Pseudomonas aeruginosa Putative cardiolipin synthase (PA14_70110)

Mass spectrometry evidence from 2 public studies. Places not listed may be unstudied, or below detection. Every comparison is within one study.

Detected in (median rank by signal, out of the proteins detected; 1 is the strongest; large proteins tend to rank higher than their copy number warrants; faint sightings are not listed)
cultured cells | #1700 of 4400 (1 study)

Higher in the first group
10 µM calprotectin vs untreated, in Pseudomonas aeruginosa PA14 cells grown in metal-replete chemically defined medium: 2.6-fold (n=5)

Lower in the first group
nutrient-replete growth vs 48 h nitrogen starvation, in Pseudomonas aeruginosa UCBPP-PA14 cells in MOPS minimal medium: 2.8-fold (n=4)